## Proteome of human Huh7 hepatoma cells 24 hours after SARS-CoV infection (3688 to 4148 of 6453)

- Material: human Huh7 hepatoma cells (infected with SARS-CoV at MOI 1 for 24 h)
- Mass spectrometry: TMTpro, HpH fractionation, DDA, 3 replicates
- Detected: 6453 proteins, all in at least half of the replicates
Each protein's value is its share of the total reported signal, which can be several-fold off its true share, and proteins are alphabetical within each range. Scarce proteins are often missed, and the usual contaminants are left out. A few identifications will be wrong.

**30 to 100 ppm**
Gene,Description
A1BG,Alpha-1B-glycoprotein
AACS,Acetoacetyl-CoA synthetase
AAMDC,Mth938 domain-containing protein
AASDHPPT,L-aminoadipate-semialdehyde dehydrogenase-phosphopantetheinyl transferase
ABCC5,ATP-binding cassette sub-family C member 5
AGPAT5,1-acyl-sn-glycerol-3-phosphate acyltransferase epsilon
AJUBA,LIM domain-containing protein ajuba
AKT2,RAC-beta serine/threonine-protein kinase
ALAD,Delta-aminolevulinic acid dehydratase
ANKRD46,Ankyrin repeat domain-containing protein 46
AP1S1,AP-1 complex subunit sigma-1A
ARHGEF11,Rho guanine nucleotide exchange factor 11
ARMH3,Armadillo-like helical domain-containing protein 3
BCAP29,B-cell receptor-associated protein 29
BRCC3,Lys-63-specific deubiquitinase BRCC36
C3orf38,Uncharacterized protein C3orf38
CENPF,Centromere protein F
CLRN3,Clarin-3
CNOT2,CCR4-NOT transcription complex subunit 2
COX19,Cytochrome c oxidase assembly protein COX19
COX7A2,"Cytochrome c oxidase subunit 7A2, mitochondrial"
CREB1,Cyclic AMP-responsive element-binding protein 1
CSRP2,Cysteine and glycine-rich protein 2
CUX1,Homeobox protein cut-like 1
DENND4A,C-myc promoter-binding protein
DLGAP4,Disks large-associated protein 4
DNAJC17,DnaJ homolog subfamily C member 17
DPH5,Diphthine methyl ester synthase
DPY19L1,Protein C-mannosyl-transferase DPY19L1
DVL2,Segment polarity protein dishevelled homolog DVL-2
EI24,Etoposide-induced protein 2.4 homolog
ENSA,Alpha-endosulfine
EP400,E1A-binding protein p400
ERI1,3'-5' exoribonuclease 1
FAM98B,Protein FAM98B
FKBP14,Peptidyl-prolyl cis-trans isomerase FKBP14
FNBP1,Formin-binding protein 1
FXN,"Frataxin, mitochondrial"
GADD45GIP1,Large ribosomal subunit protein mL64
GDA,Guanine deaminase
GLE1,mRNA export factor GLE1
GNAI2,Guanine nucleotide-binding protein G(i) subunit alpha-2
GNG12,Guanine nucleotide-binding protein G(I)/G(S)/G(O) subunit gamma-12
GOLPH3L,Golgi phosphoprotein 3-like
GPATCH1,G patch domain-containing protein 1
GTF2H2,General transcription factor IIH subunit 2
H2BC26,Histone H2B type 3-B
HMG20A,High mobility group protein 20A
HNRNPCL1,Heterogeneous nuclear ribonucleoprotein C-like 1
INPPL1,"Phosphatidylinositol 3,4,5-trisphosphate 5-phosphatase 2"
INTS5,Integrator complex subunit 5
INTS7,Integrator complex subunit 7
KANK1,KN motif and ankyrin repeat domain-containing protein 1
KEAP1,Kelch-like ECH-associated protein 1
KIF3B,Kinesin-like protein KIF3B
LCMT1,Leucine carboxyl methyltransferase 1
LIPC,Hepatic triacylglycerol lipase
MALSU1,Mitochondrial assembly of ribosomal large subunit protein 1
MANBA,Beta-mannosidase
MFN1,Mitofusin-1
MIDEAS,Mitotic deacetylase-associated SANT domain protein
MORF4L2,Mortality factor 4-like protein 2
MPG,DNA-3-methyladenine glycosylase
MRPL18,Large ribosomal subunit protein uL18m
MRPL30,Large ribosomal subunit protein uL30m
MRPS10,Small ribosomal subunit protein uS10m
MRS2,"Magnesium transporter MRS2 homolog, mitochondrial"
MTMR1,Phosphatidylinositol-3-phosphate phosphatase MTMR1
MTR,Methionine synthase
NDUFA5,NADH dehydrogenase [ubiquinone] 1 alpha subcomplex subunit 5
NFYC,Nuclear transcription factor Y subunit gamma
NME6,Nucleoside diphosphate kinase 6
NOA1,Nitric oxide-associated protein 1
NSD3,Histone-lysine N-methyltransferase NSD3
NUB1,NEDD8 ultimate buster 1
ORC1,Origin recognition complex subunit 1
OSBPL11,Oxysterol-binding protein-related protein 11
OSTC,Oligosaccharyltransferase complex subunit OSTC
PARP2,Poly [ADP-ribose] polymerase 2
PARVA,Alpha-parvin
PCYOX1L,Prenylcysteine oxidase 1-like
PDXP,Chronophin
PHF14,PHD finger protein 14
PHKA2,"Phosphorylase b kinase regulatory subunit alpha, liver isoform"
PHLDB1,Pleckstrin homology-like domain family B member 1
PIKFYVE,1-phosphatidylinositol 3-phosphate 5-kinase
POLD2,DNA polymerase delta subunit 2
POLE,DNA polymerase epsilon catalytic subunit A
PPM1F,Protein phosphatase 1F
PREPL,Prolyl endopeptidase-like
PROSER2,Proline and serine-rich protein 2
PRP4K,Serine/threonine-protein kinase PRP4 homolog
PRPF39,Pre-mRNA-processing factor 39
PTPRJ,Receptor-type tyrosine-protein phosphatase eta
PUDP,Pseudouridine-5'-phosphatase
PXMP2,Peroxisomal membrane protein 2
RAB5IF,GEL complex subunit OPTI
RDH10,Retinol dehydrogenase 10
RHOT2,Mitochondrial Rho GTPase 2
RMC1,Regulator of MON1-CCZ1 complex
SBNO1,Protein strawberry notch homolog 1
SCAMP1,Secretory carrier-associated membrane protein 1
SEC14L1,SEC14-like protein 1
SERPINA5,Plasma serine protease inhibitor
SHFL,Shiftless antiviral inhibitor of ribosomal frameshifting protein
SKP2,S-phase kinase-associated protein 2
SLC19A3,Thiamine transporter 2
SLC25A18,Mitochondrial glutamate carrier 2
SMIM20,Small integral membrane protein 20
SNX30,Sorting nexin-30
SSH3,Protein phosphatase Slingshot homolog 3
STARD10,START domain-containing protein 10
SYPL1,Synaptophysin-like protein 1
THBS4,Thrombospondin-4
TIMM10,Mitochondrial import inner membrane translocase subunit Tim10
TMEM135,Transmembrane protein 135
TMEM177,Transmembrane protein 177
TMEM205,Transmembrane protein 205
TNPO2,Transportin-2
TOR1B,Torsin-1B
TOX4,TOX high mobility group box family member 4
TRMU,Mitochondrial tRNA-specific 2-thiouridylase 1
TTI2,TELO2-interacting protein 2
UPF3B,Regulator of nonsense transcripts 3B
VIPAS39,Spermatogenesis-defective protein 39 homolog
WRNIP1,ATPase WRNIP1
XRN1,5'-3' exoribonuclease 1
YEATS4,YEATS domain-containing protein 4
ZKSCAN1,Zinc finger protein with KRAB and SCAN domains 1

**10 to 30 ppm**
Symbol,Description
AAK1,AP2-associated protein kinase 1
AAR2,Protein AAR2 homolog
ABCC1,Multidrug resistance-associated protein 1
ABHD14B,Putative protein-lysine deacylase ABHD14B
ABRAXAS2,BRISC complex subunit Abraxas 2
ACP6,Lysophosphatidic acid phosphatase type 6
ADCY6,Adenylate cyclase type 6
AGXT2,"Alanine--glyoxylate aminotransferase 2, mitochondrial"
ALG11,"GDP-Man:Man(3)GlcNAc(2)-PP-Dol alpha-1,2-mannosyltransferase"
ANK2,Ankyrin-2
ANKRD17,Ankyrin repeat domain-containing protein 17
ARHGAP29,Rho GTPase-activating protein 29
ARHGEF40,Rho guanine nucleotide exchange factor 40
ARHGEF7,Rho guanine nucleotide exchange factor 7
ARID1B,AT-rich interactive domain-containing protein 1B
ARID4B,AT-rich interactive domain-containing protein 4B
ATG12,Ubiquitin-like protein ATG12
ATP5MF,"ATP synthase F(0) complex subunit f, mitochondrial"
ATP6AP2,Renin receptor
ATPAF2,ATP synthase mitochondrial F1 complex assembly factor 2
AURKA,Aurora kinase A
BABAM1,BRISC and BRCA1-A complex member 1
BCKDK,Branched-chain alpha-ketoacid dehydrogenase kinase
BCL7B,B-cell CLL/lymphoma 7 protein family member B
BID,BH3-interacting domain death agonist
BLM,RecQ-like DNA helicase BLM
BLOC1S3,Biogenesis of lysosome-related organelles complex 1 subunit 3
BMI1,Polycomb complex protein BMI-1
BNIP3,BCL2/adenovirus E1B 19 kDa protein-interacting protein 3
BRD1,Bromodomain-containing protein 1
BRMS1,Breast cancer metastasis-suppressor 1
BRPF1,Peregrin
BUD31,Protein BUD31 homolog
C17orf75,Protein Njmu-R1
C19orf53,Leydig cell tumor 10 kDa protein homolog
CABIN1,Calcineurin-binding protein cabin-1
CACTIN,Splicing factor Cactin
CASP4,Caspase-4
CASP8,Caspase-8
CCNT1,Cyclin-T1
CDK11B,Cyclin-dependent kinase 11B
CDK6,Cyclin-dependent kinase 6
CDKAL1,Threonylcarbamoyladenosine tRNA methylthiotransferase
CFAP20,Cilia- and flagella-associated protein 20
CHAF1B,Chromatin assembly factor 1 subunit B
CHD7,Chromodomain-helicase-DNA-binding protein 7
CHMP2A,Charged multivesicular body protein 2a
CHMP7,Charged multivesicular body protein 7
CKS1B,Cyclin-dependent kinases regulatory subunit 1
CKS2,Cyclin-dependent kinases regulatory subunit 2
CLNS1A,Methylosome subunit pICln
CMC1,COX assembly mitochondrial protein homolog
CNOT4,CCR4-NOT transcription complex subunit 4
CNOT7,CCR4-NOT transcription complex subunit 7
CNPY4,Protein canopy homolog 4
COMMD2,COMM domain-containing protein 2
COPS8,COP9 signalosome complex subunit 8
COQ9,"Ubiquinone biosynthesis protein COQ9, mitochondrial"
CORO7,Coronin-7
CSRP1,Cysteine and glycine-rich protein 1
CTNNAL1,Alpha-catulin
CYBC1,Cytochrome b-245 chaperone 1
DCAKD,Dephospho-CoA kinase domain-containing protein
DCTN6,Dynactin subunit 6
DDA1,DET1- and DDB1-associated protein 1
DDX28,Probable ATP-dependent RNA helicase DDX28
DERL1,Derlin-1
DGAT1,Diacylglycerol O-acyltransferase 1
DGUOK,"Deoxyguanosine kinase, mitochondrial"
DHPS,Deoxyhypusine synthase
DHRS13,Dehydrogenase/reductase SDR family member 13
DHRS3,Short-chain dehydrogenase/reductase 3
DMAC2,Distal membrane-arm assembly complex protein 2
DNAJB14,DnaJ homolog subfamily B member 14
DNTTIP1,Deoxynucleotidyltransferase terminal-interacting protein 1
DPYSL5,Dihydropyrimidinase-related protein 5
DRAP1,Dr1-associated corepressor
DSN1,Kinetochore-associated protein DSN1 homolog
DTNA,Dystrobrevin alpha
DUS2,tRNA-dihydrouridine(20) synthase [NAD(P)+]-like
EFL1,Elongation factor-like GTPase 1
EIF2AK3,Eukaryotic translation initiation factor 2-alpha kinase 3
ENO2,Gamma-enolase
EP300,Histone acetyltransferase p300
ERCC4,DNA repair endonuclease XPF
EXOC6,Exocyst complex component 6
EXTL2,Exostosin-like 2
FAM114A2,Protein FAM114A2
FAM118B,Protein FAM118B
FAM20B,Glycosaminoglycan xylosylkinase
FAM32A,Protein FAM32A
FDXR,"NADPH:adrenodoxin oxidoreductase, mitochondrial"
FIS1,Mitochondrial fission 1 protein
GAS2,Growth arrest-specific protein 2
GCFC2,Intron Large complex component GCFC2
GEMIN8,Gem-associated protein 8
GLMN,Glomulin
GLTPD2,Glycolipid transfer protein domain-containing protein 2
GMPR2,GMP reductase 2
GNB2,Guanine nucleotide-binding protein G(I)/G(S)/G(T) subunit beta-2
GORASP1,Golgi reassembly-stacking protein 1
GPALPP1,GPALPP motifs-containing protein 1
GSN,Gelsolin
GTF2H1,General transcription factor IIH subunit 1
H1-2,Histone H1.2
H2AC21,Histone H2A type 2-B
HAUS6,HAUS augmin-like complex subunit 6
HELZ,Probable helicase with zinc finger domain
HMGN3,High mobility group nucleosome-binding domain-containing protein 3
HNF1A,Hepatocyte nuclear factor 1-alpha
HPCAL1,Hippocalcin-like protein 1
HPF1,Histone PARylation factor 1
HPRT1,Hypoxanthine-guanine phosphoribosyltransferase
HTRA2,"Serine protease HTRA2, mitochondrial"
HYPK,Huntingtin-interacting protein K
IFT25,Intraflagellar transport protein 25 homolog
IGSF3,Immunoglobulin superfamily member 3
IKBKG,NF-kappa-B essential modulator
INHBE,Inhibin beta E chain
INTS8,Integrator complex subunit 8
INTS9,Integrator complex subunit 9
IP6K1,Inositol hexakisphosphate kinase 1
ITPRID2,Protein ITPRID2
KDM3A,Lysine-specific demethylase 3A
KIF16B,Kinesin-like protein KIF16B
KIF1B,Kinesin-like protein KIF1B
KPNA4,Importin subunit alpha-3
KRAS,GTPase KRas
KTI12,Protein KTI12 homolog
LANCL1,Glutathione S-transferase LANCL1
LIAS,"Lipoyl synthase, mitochondrial"
LMBRD1,Lysosomal cobalamin transport escort protein LMBD1
LPIN2,Phosphatidate phosphatase LPIN2
LSM3,U6 snRNA-associated Sm-like protein LSm3
LUC7L,Putative RNA-binding protein Luc7-like 1
MAK16,Protein MAK16 homolog
MANEA,"Glycoprotein endo-alpha-1,2-mannosidase"
MAP2K3,Dual specificity mitogen-activated protein kinase kinase 3
MAP2K7,Dual specificity mitogen-activated protein kinase kinase 7
MAP7D2,MAP7 domain-containing protein 2
MBLAC2,Acyl-coenzyme A thioesterase MBLAC2
MCAT,"Malonyl-CoA-acyl carrier protein transacylase, mitochondrial"
MCRIP1,Mapk-regulated corepressor-interacting protein 1
MEAF6,Chromatin modification-related protein MEAF6
MED15,Mediator of RNA polymerase II transcription subunit 15
MED18,Mediator of RNA polymerase II transcription subunit 18
METTL16,RNA N(6)-adenosine-methyltransferase METTL16
MEX3A,RNA-binding protein MEX3A
MFF,Mitochondrial fission factor
MGMT,Methylated-DNA--protein-cysteine methyltransferase
MGRN1,E3 ubiquitin-protein ligase MGRN1
MICU1,"Calcium uptake protein 1, mitochondrial"
MIER1,Mesoderm induction early response protein 1
MKLN1,Muskelin
MPV17L,Mpv17-like protein
MRPL10,Large ribosomal subunit protein uL10m
MRPS11,Small ribosomal subunit protein uS11m
MRPS17,Small ribosomal subunit protein uS17m
MTM1,Myotubularin
NAA35,"N-alpha-acetyltransferase 35, NatC auxiliary subunit"
NACC1,Nucleus accumbens-associated protein 1
NAGPA,N-acetylglucosamine-1-phosphodiester alpha-N-acetylglucosaminidase
NCAPD3,Condensin-2 complex subunit D3
NCKIPSD,NCK-interacting protein with SH3 domain
NDC80,Kinetochore protein NDC80 homolog
NDST1,Bifunctional heparan sulfate N-deacetylase/N-sulfotransferase 1
NDUFA11,NADH dehydrogenase [ubiquinone] 1 alpha subcomplex subunit 11
NDUFAF7,"Protein arginine methyltransferase NDUFAF7, mitochondrial"
NEDD4L,E3 ubiquitin-protein ligase NEDD4-like
NEK6,Serine/threonine-protein kinase Nek6
NEK7,Serine/threonine-protein kinase Nek7
NEMP1,Nuclear envelope integral membrane protein 1
NFIL3,Nuclear factor interleukin-3-regulated protein
NFRKB,Nuclear factor related to kappa-B-binding protein
NFYA,Nuclear transcription factor Y subunit alpha
NIPSNAP2,Protein NipSnap homolog 2
NRAS,GTPase NRas
NRCAM,Neuronal cell adhesion molecule
NRM,Nurim
NUBP1,Cytosolic Fe-S cluster assembly factor NUBP1
NUDT19,Acyl-coenzyme A diphosphatase NUDT19
OBSL1,Obscurin-like protein 1
OPA3,Optic atrophy 3 protein
ORM1,Alpha-1-acid glycoprotein 1
OTULIN,Ubiquitin thioesterase otulin
OXSM,"3-oxoacyl-[acyl-carrier-protein] synthase, mitochondrial"
PACS1,Phosphofurin acidic cluster sorting protein 1
PARL,"Presenilin-associated rhomboid-like protein, mitochondrial"
PATZ1,"POZ-, AT hook-, and zinc finger-containing protein 1"
PDF,"Peptide deformylase, mitochondrial"
PDK1,"[Pyruvate dehydrogenase (acetyl-transferring)] kinase isozyme 1, mitochondrial"
PDZD11,PDZ domain-containing protein 11
PEX1,Peroxisomal ATPase PEX1
PEX5,Peroxisomal targeting signal 1 receptor
PFKFB4,"6-phosphofructo-2-kinase/fructose-2,6-bisphosphatase 4"
PIGU,GPI-anchor transamidase component PIGU
PITPNA,Phosphatidylinositol transfer protein alpha isoform
PLA2G15,Lysosomal phospholipase A and acyltransferase
PLXNA1,Plexin-A1
POLA2,DNA polymerase alpha subunit B
POLG,DNA polymerase subunit gamma-1
POLR1F,DNA-directed RNA polymerase I subunit RPA43
POLR3F,DNA-directed RNA polymerase III subunit RPC6
PPM1A,Protein phosphatase 1A
PPP2CA,Serine/threonine-protein phosphatase 2A catalytic subunit alpha isoform
PPP2R5A,Serine/threonine-protein phosphatase 2A 56 kDa regulatory subunit alpha isoform
PPP4R3B,Serine/threonine-protein phosphatase 4 regulatory subunit 3B
PRKD1,Serine/threonine-protein kinase D1
PRKD2,Serine/threonine-protein kinase D2
PRMT3,Protein arginine N-methyltransferase 3
PRRC2B,Protein PRRC2B
PTRHD1,Putative peptidyl-tRNA hydrolase PTRHD1
PURB,Transcriptional regulator protein Pur-beta
PUS7L,Pseudouridylate synthase PUS7L
PXMP4,Peroxisomal membrane protein 4
RAD1,Cell cycle checkpoint protein RAD1
RALYL,RNA-binding Raly-like protein
RANBP9,Ran-binding protein 9
RAP2B,Ras-related protein Rap-2b
RASSF7,Ras association domain-containing protein 7
RBBP9,Serine hydrolase RBBP9
REEP3,Receptor expression-enhancing protein 3
RGN,Regucalcin
RIOX1,Ribosomal oxygenase 1
RNASEH2A,Ribonuclease H2 subunit A
RNASEH2B,Ribonuclease H2 subunit B
RNF149,E3 ubiquitin-protein ligase RNF149
RNGTT,mRNA-capping enzyme
RPA3,Replication protein A 14 kDa subunit
RPF1,Ribosome production factor 1
RPS19BP1,Active regulator of SIRT1
RPUSD3,Mitochondrial mRNA pseudouridine synthase RPUSD3
RSBN1,Lysine-specific demethylase 9
RTN2,Reticulon-2
SAP30BP,SAP30-binding protein
SCAF4,SR-related and CTD-associated factor 4
SCAMP2,Secretory carrier-associated membrane protein 2
SCAP,Sterol regulatory element-binding protein cleavage-activating protein
SCML2,Sex comb on midleg-like protein 2
SEPTIN6,Septin-6
SERPINI1,Neuroserpin
SF3B4,Splicing factor 3B subunit 4
SGSH,N-sulphoglucosamine sulphohydrolase
SIPA1L1,Signal-induced proliferation-associated 1-like protein 1
SIRT3,"NAD-dependent protein deacetylase sirtuin-3, mitochondrial"
SLC16A7,Monocarboxylate transporter 2
SLC22A9,Organic anion transporter 7
SLC26A1,Sulfate anion transporter 1
SLC27A2,Long-chain fatty acid transport protein 2
SLC29A1,Equilibrative nucleoside transporter 1
SLC30A1,Proton-coupled zinc antiporter SLC30A1
SLC30A9,"Proton-coupled zinc antiporter SLC30A9, mitochondrial"
SLC5A6,Sodium-dependent multivitamin transporter
SLC7A11,Cystine/glutamate transporter
SMAD5,Mothers against decapentaplegic homolog 5
SMYD5,Protein-lysine N-trimethyltransferase SMYD5
SNRPE,Small nuclear ribonucleoprotein E
SNX33,Sorting nexin-33
SPCS1,Signal peptidase complex subunit 1
SPECC1,Cytospin-B
SRC,Proto-oncogene tyrosine-protein kinase Src
SRSF11,Serine/arginine-rich splicing factor 11
SSR3,Translocon-associated protein subunit gamma
STAM2,Signal transducing adapter molecule 2
STK24,Serine/threonine-protein kinase 24
STRN,Striatin
SYNJ2,Synaptojanin-2
TACC3,Transforming acidic coiled-coil-containing protein 3
TAF1,Transcription initiation factor TFIID subunit 1
TAF7,Transcription initiation factor TFIID subunit 7
TAF9,Transcription initiation factor TFIID subunit 9
TAOK1,Serine/threonine-protein kinase TAO1
TASOR2,Protein TASOR 2
TBC1D10A,TBC1 domain family member 10A
TBC1D17,TBC1 domain family member 17
TDRD7,Tudor domain-containing protein 7
TDRKH,Tudor and KH domain-containing protein
TEX2,Testis-expressed protein 2
TFR2,Transferrin receptor protein 2
THEM4,Acyl-coenzyme A thioesterase THEM4
TIMM17B,Mitochondrial import inner membrane translocase subunit Tim17-B
TIMM23,Mitochondrial import inner membrane translocase subunit Tim23
TLE3,Transducin-like enhancer protein 3
TMBIM1,Protein lifeguard 3
TMEM106B,Transmembrane protein 106B
TMEM11,"Transmembrane protein 11, mitochondrial"
TMEM141,Transmembrane protein 141
TMEM181,Transmembrane protein 181
TMEM41B,Transmembrane protein 41B
TOPBP1,DNA topoisomerase 2-binding protein 1
TOR4A,Torsin-4A
TP53I3,Quinone oxidoreductase PIG3
TP53RK,EKC/KEOPS complex subunit TP53RK
TRAF4,TNF receptor-associated factor 4
TRIM26,Tripartite motif-containing protein 26
TRIM32,E3 ubiquitin-protein ligase TRIM32
TRMT61B,"tRNA (adenine(58)-N(1))-methyltransferase, mitochondrial"
TTC4,Tetratricopeptide repeat protein 4
TTI1,TELO2-interacting protein 1 homolog
TUBB2B,Tubulin beta-2B chain
TXN2,"Thioredoxin, mitochondrial"
UBE2D1,Ubiquitin-conjugating enzyme E2 D1
UBE2G1,Ubiquitin-conjugating enzyme E2 G1
UBE2Z,Ubiquitin-conjugating enzyme E2 Z
UBL7,Ubiquitin-like protein 7
UBN2,Ubinuclein-2
UNC119B,Protein unc-119 homolog B
UNG,Uracil-DNA glycosylase
UQCC1,Ubiquinol-cytochrome c reductase complex assembly factor 1
URB2,Unhealthy ribosome biogenesis protein 2 homolog
USP11,Ubiquitin carboxyl-terminal hydrolase 11
USP48,Ubiquitin carboxyl-terminal hydrolase 48
VAMP7,Vesicle-associated membrane protein 7
VEZT,Vezatin
VPS11,Vacuolar protein sorting-associated protein 11 homolog
VPS13C,Intermembrane lipid transfer protein VPS13C
VPS50,Syndetin
VPS51,Vacuolar protein sorting-associated protein 51 homolog
WARS2,"Tryptophan--tRNA ligase, mitochondrial"
WDFY1,WD repeat and FYVE domain-containing protein 1
WDR6,tRNA (34-2'-O)-methyltransferase regulator WDR6
YJU2,Splicing factor YJU2
YOD1,Ubiquitin thioesterase OTU1
ZC2HC1A,Zinc finger C2HC domain-containing protein 1A
ZFPM1,Zinc finger protein ZFPM1
ZFYVE19,Abscission/NoCut checkpoint regulator
ZNF148,Zinc finger protein 148
ZNF451,E3 SUMO-protein ligase ZNF451
ZNF512,Zinc finger protein 512
ZNF593,Zinc finger protein 593
ZNF830,Zinc finger protein 830
ZWILCH,Protein zwilch homolog